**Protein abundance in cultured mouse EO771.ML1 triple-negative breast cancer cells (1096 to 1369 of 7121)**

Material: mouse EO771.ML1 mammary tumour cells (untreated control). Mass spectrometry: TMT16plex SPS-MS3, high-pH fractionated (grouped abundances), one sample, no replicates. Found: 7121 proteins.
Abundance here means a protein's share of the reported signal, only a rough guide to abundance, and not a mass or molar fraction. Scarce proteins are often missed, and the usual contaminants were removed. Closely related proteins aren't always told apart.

1096. Mkln1 – Muskelin	240 ppm
1097. Pdhb – Pyruvate dehydrogenase E1 component subunit beta, mitochondrial	240 ppm
1098. Ptk2 – Focal ashension kinase 1	240 ppm
1099. Cops2 – COP9 signalosome complex subunit 2	240 ppm
1100. Mfge8 – Lactadherin	240 ppm
1101. Got1 – Aspartate aminotransferase, cytoplasmic	240 ppm
1102. Eif4a3 – Eukaryotic initiation factor 4A-III	240 ppm
1103. Hnrnpll – Heterogeneous nuclear ribonucleoprotein L-like	240 ppm
1104. Zc3h11a – Zinc finger CCCH domain-containing protein 11A	240 ppm
1105. Oxct1 – Succinyl-CoA:3-ketoacid coenzyme A transferase 1, mitochondrial	240 ppm
1106. Rap1gds1 – Rap1 GTPase-GDP dissociation stimulator 1	240 ppm
1107. Racgap1 – Rac GTPase-activating protein 1	240 ppm
1108. Utp4 – U3 small nucleolar RNA-associated protein 4 homolog	240 ppm
1109. Rbpj – Uncharacterized protein	240 ppm
1110. Arfgef1 – Brefeldin A-inhibited guanine nucleotide-exchange protein 1	240 ppm
1111. Bin1 – Bin1 protein	240 ppm
1112. Ifi204 – Interferon-activable protein 204	240 ppm
1113. Aak1 – AP2-associated protein kinase 1	240 ppm
1114. Unc45a – Protein unc-45 homolog A	240 ppm
1115. Heatr5a – HEAT repeat-containing protein 5A	230 ppm
1116. Magohb – Protein mago nashi homolog 2	230 ppm
1117. Actr2 – Actin-related protein 2	230 ppm
1118. Atp6v1h – V-type proton ATPase subunit H	230 ppm
1119. Tut7 – Terminal uridylyltransferase 7	230 ppm
1120. Ppp4r3b – Serine/threonine-protein phosphatase 4 regulatory subunit 3B	230 ppm
1121. Usp48 – Ubiquitin carboxyl-terminal hydrolase 48	230 ppm
1122. Txnrd1 – Thioredoxin reductase 1, cytoplasmic	230 ppm
1123. Prmt5 – Protein arginine N-methyltransferase 5	230 ppm
1124. Hspa13 – Heat shock 70 kDa protein 13	230 ppm
1125. Cndp2 – Cytosolic non-specific dipeptidase	230 ppm
1126. Aimp1 – Aminoacyl tRNA synthase complex-interacting multifunctional protein 1	230 ppm
1127. Eml1 – Eml1 protein	230 ppm
1128. Snx2 – Sorting nexin-2	230 ppm
1129. Tacc3 – Transforming acidic coiled-coil containing protein 3a	230 ppm
1130. Pmpca – Uncharacterized protein	230 ppm
1131. Impdh1 – Inosine-5'-monophosphate dehydrogenase 1	230 ppm
1132. Clint1 – Clathrin interactor 1	230 ppm
1133. Gsto1 – Glutathione S-transferase omega-1	230 ppm
1134. Slmap – Sarcolemmal membrane-associated protein	230 ppm
1135. Plxna1 – Plexin-A1	230 ppm
1136. Pop1 – Processing of precursor 1, ribonuclease P/MRP family, (S. cerevisiae)	230 ppm
1137. Larp4 – La-related protein 4	230 ppm
1138. Ranbp3 – RAN binding protein 3, isoform CRA_i	230 ppm
1139. Ahsa1 – Activator of 90 kDa heat shock protein ATPase homolog 1	230 ppm
1140. Hpf1 – Histone PARylation factor 1	230 ppm
1141. Agl – Amylo-1,6-glucosidase, 4-alpha-glucanotransferase	230 ppm
1142. Rfc2 – Replication factor C subunit 2	230 ppm
1143. Serpinb9b – Serine (Or cysteine) peptidase inhibitor, clade B, member 9b	230 ppm
1144. Me2 – NAD-dependent malic enzyme, mitochondrial	230 ppm
1145. Ppp2cb – Serine/threonine-protein phosphatase 2A catalytic subunit beta isoform	230 ppm
1146. Cnot10 – CCR4-NOT transcription complex subunit 10	230 ppm
1147. Vps26a – Vacuolar protein sorting-associated protein 26A	230 ppm
1148. Vac14 – Protein VAC14 homolog	230 ppm
1149. Tasor – Protein TASOR	230 ppm
1150. Mon2 – Protein MON2 homolog	230 ppm
1151. Prkcsh – Glucosidase 2 subunit beta	230 ppm
1152. Slc16a1 – MFS domain-containing protein	230 ppm
1153. Rps9 – Small ribosomal subunit protein uS4	230 ppm
1154. Fmnl2 – Formin-like protein 2	230 ppm
1155. Rps23 – Ribosomal protein S23	230 ppm
1156. Ugdh – UDP-glucose 6-dehydrogenase	230 ppm
1157. Rtf1 – RNA polymerase-associated protein RTF1 homolog	230 ppm
1158. Scfd1 – Sec1 family domain-containing protein 1	230 ppm
1159. Nup50 – Nuclear pore complex protein Nup50	230 ppm
1160. Cenpe – Centromere-associated protein E	230 ppm
1161. Cfdp1 – Craniofacial development protein 1	230 ppm
1162. Shmt1 – Serine hydroxymethyltransferase	230 ppm
1163. Ndc80 – Kinetochore protein NDC80 homolog	230 ppm
1164. Btf3 – Transcription factor BTF3	230 ppm
1165. Mars1 – Methionine--tRNA ligase, cytoplasmic	230 ppm
1166. Srgap2 – SLIT-ROBO Rho GTPase-activating protein 2	230 ppm
1167. Acot9 – Acyl-coenzyme A thioesterase 9, mitochondrial	230 ppm
1168. Fubp3 – Far upstream element (FUSE)-binding protein 3	230 ppm
1169. Myef2 – Myelin expression factor 2	230 ppm
1170. Hnrnpr – Heterogeneous nuclear ribonucleoprotein R	230 ppm
1171. Bclaf1 – Bcl-2-associated transcription factor 1	230 ppm
1172. Safb – Scaffold attachment factor B1	230 ppm
1173. Wdr81 – WD repeat-containing protein 81	230 ppm
1174. Erbb2ip – Erbb2 interacting protein	230 ppm
1175. Ank2 – Ankyrin-2	230 ppm
1176. Aprt – Adenine phosphoribosyltransferase	230 ppm
1177. Map4k5 – Mitogen-activated protein kinase kinase kinase kinase 5	230 ppm
1178. Arhgef1 – Rho guanine nucleotide exchange factor 1	230 ppm
1179. Pikfyve – 1-phosphatidylinositol 3-phosphate 5-kinase	230 ppm
1180. Syne1 – Nesprin-1	230 ppm
1181. Galnt7 – N-acetylgalactosaminyltransferase 7	220 ppm
1182. Klhdc4 – Kelch domain containing 4, isoform CRA_a	220 ppm
1183. Eif3h – Eukaryotic translation initiation factor 3 subunit H	220 ppm
1184. Atad2 – ATPase family AAA domain-containing protein 2	220 ppm
1185. Sgta – Small glutamine-rich tetratricopeptide repeat-containing protein alpha	220 ppm
1186. Hmox2 – Heme oxygenase	220 ppm
1187. Upf2 – Regulator of nonsense transcripts 2	220 ppm
1188. Phip – PH-interacting protein	220 ppm
1189. Psmc4 – Proteasome (Prosome, macropain) 26S subunit, ATPase, 4	220 ppm
1190. Syne3 – Nesprin-3	220 ppm
1191. Nr3c1 – Glucocorticoid receptor	220 ppm
1192. Bicd2 – Protein bicaudal D homolog 2	220 ppm
1193. Impa1 – Inositol-1-monophosphatase	220 ppm
1194. Timeless – Protein timeless homolog	220 ppm
1195. Fam50a – Protein FAM50A	220 ppm
1196. Pitpna – Phosphatidylinositol transfer protein alpha isoform	220 ppm
1197. Txlna – Taxilin alpha, isoform CRA_a	220 ppm
1198. Ddx24 – ATP-dependent RNA helicase DDX24	220 ppm
1199. Rbm6 – MKIAA4015 protein	220 ppm
1200. Ufl1 – E3 UFM1-protein ligase 1	220 ppm
1201. Ilf3 – Interleukin enhancer-binding factor 3	220 ppm
1202. Srprb – Signal recognition particle receptor subunit beta	220 ppm
1203. Ptpn6 – Tyrosine-protein phosphatase non-receptor type 6	220 ppm
1204. Inf2 – Inverted formin-2	220 ppm
1205. Morc3 – MORC family CW-type zinc finger protein 3	220 ppm
1206. Herc4 – Probable E3 ubiquitin-protein ligase HERC4	220 ppm
1207. Psmd7 – 26S proteasome non-ATPase regulatory subunit 7	220 ppm
1208. Plod3 – Multifunctional procollagen lysine hydroxylase and glycosyltransferase LH3	220 ppm
1209. Anxa3 – Annexin A3	220 ppm
1210. Mpdz – Multiple PDZ domain protein	220 ppm
1211. Pdia5 – Protein disulfide-isomerase A5	220 ppm
1212. Eif3m – Eukaryotic translation initiation factor 3 subunit M	220 ppm
1213. Nudcd1 – NudC domain-containing protein 1	220 ppm
1214. Pycr2 – Pyrroline-5-carboxylate reductase	220 ppm
1215. Skic2 – Superkiller complex protein 2	220 ppm
1216. Wdr36 – WD repeat domain 36	220 ppm
1217. Cttn – Src substrate cortactin	220 ppm
1218. Rab18 – Ras-related protein Rab-18	220 ppm
1219. Sacm1l – Phosphatidylinositol-3-phosphatase SAC1	220 ppm
1220. Diexf – Expressed sequence AA408296	220 ppm
1221. Scyl2 – SCY1-like protein 2	220 ppm
1222. Xpnpep1 – X-prolyl aminopeptidase (Aminopeptidase P) 1, soluble, isoform CRA_b	220 ppm
1223. Noc2l – Nucleolar complex protein 2 homolog	220 ppm
1224. Arhgap1 – Uncharacterized protein	220 ppm
1225. Sin3a – Paired amphipathic helix protein Sin3a	220 ppm
1226. Prkcd – Protein kinase C delta type	220 ppm
1227. Ubr1 – E3 ubiquitin-protein ligase UBR1	220 ppm
1228. Xrn1 – 5'-3' exoribonuclease 1	220 ppm
1229. Ddx20 – Probable ATP-dependent RNA helicase DDX20	220 ppm
1230. Utp18 – U3 small nucleolar RNA-associated protein 18 homolog	220 ppm
1231. Erp44 – Thioredoxin domain-containing protein	220 ppm
1232. Ybx3 – Y-box-binding protein 3	220 ppm
1233. Snx27 – Sorting nexin-27	220 ppm
1234. Rps5 – Small ribosomal subunit protein uS7	220 ppm
1235. Stam2 – Signal transducing adapter molecule 2	220 ppm
1236. Clic1 – Chloride intracellular channel protein	220 ppm
1237. Slc12a2 – Solute carrier family 12 member 2	220 ppm
1238. Akap8 – A kinase (PRKA) anchor protein 8	220 ppm
1239. Pdlim1 – Uncharacterized protein	220 ppm
1240. IntS13 – Integrator complex subunit 13	220 ppm
1241. Ncoa4 – Nuclear receptor coactivator 4	220 ppm
1242. Aco1 – Cytoplasmic aconitase	220 ppm
1243. Lman1 – Protein ERGIC-53	220 ppm
1244. Apool – MICOS complex subunit Mic27	220 ppm
1245. Capn1 – Calpain-1 catalytic subunit	220 ppm
1246. Nf1 – Neurofibromin	220 ppm
1247. Atg2b – Autophagy-related protein 2 homolog B	220 ppm
1248. Ccdc88a – Girdin	210 ppm
1249. Ly75 – Lymphocyte antigen 75	210 ppm
1250. Gpatch8 – G patch domain-containing protein 8	210 ppm
1251. Emc1 – ER membrane protein complex subunit 1	210 ppm
1252. Slc4a1ap – Solute carrier family 4 (anion exchanger), member 1, adaptor protein	210 ppm
1253. Cd44 – CD44 antigen	210 ppm
1254. Slc12a4 – Uncharacterized protein	210 ppm
1255. Suclg1 – Succinate--CoA ligase [ADP/GDP-forming] subunit alpha, mitochondrial	210 ppm
1256. Nfkb1 – Nuclear factor NF-kappa-B p105 subunit	210 ppm
1257. Exoc8 – Exocyst complex component 8	210 ppm
1258. Atxn2 – Ataxin-2	210 ppm
1259. Mrps27 – Small ribosomal subunit protein mS27	210 ppm
1260. Cand2 – Cullin-associated NEDD8-dissociated protein 2	210 ppm
1261. Ppp2r5d – Serine/threonine-protein phosphatase 2A 56 kDa regulatory subunit	210 ppm
1262. Ints9 – Integrator complex subunit 9	210 ppm
1263. Qdpr – Dihydropteridine reductase	210 ppm
1264. Mpp1 – 55 kDa erythrocyte membrane protein	210 ppm
1265. Rbm26 – RNA-binding protein 26	210 ppm
1266. Gtf3c4 – General transcription factor IIIC, polypeptide 4	210 ppm
1267. Dmxl1 – DmX-like protein 1	210 ppm
1268. Wdr62 – WD repeat-containing protein 62	210 ppm
1269. H1-1 – Histone H1.1	210 ppm
1270. Gak – Cyclin-G-associated kinase	210 ppm
1271. Papola – Uncharacterized protein	210 ppm
1272. Efr3a – Protein EFR3 homolog A	210 ppm
1273. Ddx47 – DEAD (Asp-Glu-Ala-Asp) box polypeptide 47	210 ppm
1274. Akap11 – A kinase (PRKA) anchor protein 11	210 ppm
1275. Psmd5 – 26S proteasome non-ATPase regulatory subunit 5	210 ppm
1276. Mad1l1 – Mitotic spindle assembly checkpoint protein MAD1	210 ppm
1277. Ckap2 – Cytoskeleton-associated protein 2	210 ppm
1278. Prkar2a – Protein kinase, cAMP dependent regulatory, type II alpha	210 ppm
1279. Scaf11 – SR-related CTD-associated factor 11	210 ppm
1280. Lss – Lanosterol synthase	210 ppm
1281. Itga6 – Integrin_alpha2 domain-containing protein	210 ppm
1282. Suz12 – Polycomb protein Suz12	210 ppm
1283. Polrmt – DNA-directed RNA polymerase	210 ppm
1284. Cat – Catalase	210 ppm
1285. Casp3 – Caspase-3	210 ppm
1286. Rsl1d1 – Ribosomal L1 domain-containing protein 1	210 ppm
1287. Akap1 – A-kinase anchor protein 1, mitochondrial	210 ppm
1288. Rbm17 – Splicing factor 45	210 ppm
1289. Gnb1 – Beta1 subnuit of GTP-binding protein	210 ppm
1290. Acadm – Medium-chain specific acyl-CoA dehydrogenase, mitochondrial	210 ppm
1291. Ahnak2 – AHNAK nucleoprotein 2	210 ppm
1292. Naa25 – RIKEN cDNA C330023M02, isoform CRA_a	210 ppm
1293. Capza2 – F-actin-capping protein subunit alpha	210 ppm
1294. Rrp1 – Ribosomal RNA processing protein 1 homolog A	210 ppm
1295. Sec23ip – Sec23 interacting protein	210 ppm
1296. Map2k1 – Mitogen activated protein kinase kinase 1	210 ppm
1297. Ctdp1 – RNA polymerase II subunit A C-terminal domain phosphatase	210 ppm
1298. Eif3g – Eukaryotic translation initiation factor 3 subunit G	210 ppm
1299. Stau1 – Uncharacterized protein	210 ppm
1300. Rnf20 – E3 ubiquitin-protein ligase BRE1A	210 ppm
1301. Rpl28 – Ribosomal protein L28	210 ppm
1302. Adh5 – Alcohol dehydrogenase class-3	210 ppm
1303. G6pdx – Glucose-6-phosphate 1-dehydrogenase	210 ppm
1304. Epb4.1l1 – Band 4.1-like protein 1	210 ppm
1305. Dek – Protein DEK	210 ppm
1306. Ogdhl – Ogdhl protein	210 ppm
1307. Erlin1 – Erlin-1	210 ppm
1308. Pdlim5 – PDZ and LIM domain protein 5	210 ppm
1309. Phldb1 – Pleckstrin homology-like domain family B member 1	210 ppm
1310. Esyt2 – Extended synaptotagmin-2	210 ppm
1311. Dctn4 – Uncharacterized protein	210 ppm
1312. Farsa – Phenylalanine--tRNA ligase alpha subunit	210 ppm
1313. Strn – Striatin	210 ppm
1314. Atp5k – ATP synthase, H+ transporting, mitochondrial F1F0 complex, subunit e	210 ppm
1315. Wbp11 – Uncharacterized protein	210 ppm
1316. Rab11b – MCG22989, isoform CRA_b	210 ppm
1317. Ltv1 – Protein LTV1 homolog	210 ppm
1318. Knop1 – Lysine-rich nucleolar protein 1	210 ppm
1319. Lmo7 – LIM domain only 7	210 ppm
1320. Poldip3 – Polymerase delta-interacting protein 3	210 ppm
1321. Kdm2a – Lysine-specific demethylase 2A	200 ppm
1322. Ripk1 – Receptor-interacting serine/threonine-protein kinase 1	200 ppm
1323. Mlec – Malectin	200 ppm
1324. Ube3a – Ubiquitin-protein ligase E3A	200 ppm
1325. Fto – Alpha-ketoglutarate-dependent dioxygenase FTO	200 ppm
1326. Gtf2e2 – General transcription factor IIE subunit 2	200 ppm
1327. Eif3f – Eukaryotic translation initiation factor 3 subunit F	200 ppm
1328. Atp6v0a1 – V-type proton ATPase subunit a	200 ppm
1329. Trmt5 – tRNA (guanine(37)-N(1))-methyltransferase	200 ppm
1330. Mrps30 – Large ribosomal subunit protein mL65	200 ppm
1331. Hsd17b4 – Peroxisomal multifunctional enzyme type 2	200 ppm
1332. Rab3gap1 – Rab3 GTPase-activating protein catalytic subunit	200 ppm
1333. Rabggta – Geranylgeranyl transferase type-2 subunit alpha	200 ppm
1334. Eloa – Elongin-A	200 ppm
1335. Melk – Maternal embryonic leucine zipper kinase	200 ppm
1336. Nploc4 – Uncharacterized protein	200 ppm
1337. Cast – Calpastatin	200 ppm
1338. Svil – Supervillin	200 ppm
1339. Ube2k – Huntingtin interacting protein 2, isoform CRA_e	200 ppm
1340. Gtf2f2 – General transcription factor IIF subunit 2	200 ppm
1341. Rbm15 – RNA-binding protein 15	200 ppm
1342. Kmt2a – Histone-lysine N-methyltransferase 2A	200 ppm
1343. Tenm4 – Teneurin-4	200 ppm
1344. Trappc8 – Trafficking protein particle complex 8	200 ppm
1345. Ccdc47 – PAT complex subunit CCDC47	200 ppm
1346. Gaa – Lysosomal alpha-glucosidase	200 ppm
1347. Nup37 – Nucleoporin Nup37	200 ppm
1348. Dhx8 – Uncharacterized protein	200 ppm
1349. Spats2 – Spermatogenesis-associated serine-rich protein 2	200 ppm
1350. Prpf19 – Pre-mRNA-processing factor 19	200 ppm
1351. Eif4b – Eukaryotic translation initiation factor 4B	200 ppm
1352. Cdv3 – Protein CDV3	200 ppm
1353. Lrrk2 – Leucine-rich repeat serine/threonine-protein kinase 2	200 ppm
1354. Mmut – Methylmalonyl-CoA mutase, mitochondrial	200 ppm
1355. Csnk2a1 – Casein kinase II subunit alpha	200 ppm
1356. Slfn9 – Schlafen family member 9	200 ppm
1357. Abcf3 – ATP-binding cassette sub-family F member 3	200 ppm
1358. Cpne3 – Copine-3	200 ppm
1359. Ilk – Scaffold protein ILK	200 ppm
1360. Ogfr – Opioid growth factor receptor	200 ppm
1361. Ano1 – Anoctamin-1	200 ppm
1362. Ivd – Isovaleryl-CoA dehydrogenase, mitochondrial	200 ppm
1363. Dync1i2 – Cytoplasmic dynein intermediate chain 2 isoform 2.2	200 ppm
1364. Eps15l1 – Epidermal growth factor receptor substrate 15-like 1	200 ppm
1365. Gga3 – ADP-ribosylation factor-binding protein GGA3	200 ppm
1366. Vps4b – Vacuolar protein sorting 4b (Yeast)	200 ppm
1367. Ppp4r2 – Serine/threonine-protein phosphatase 4 regulatory subunit 2	200 ppm
1368. Dcps – m7GpppX diphosphatase	200 ppm
1369. Tsnax – Translin-associated protein X	200 ppm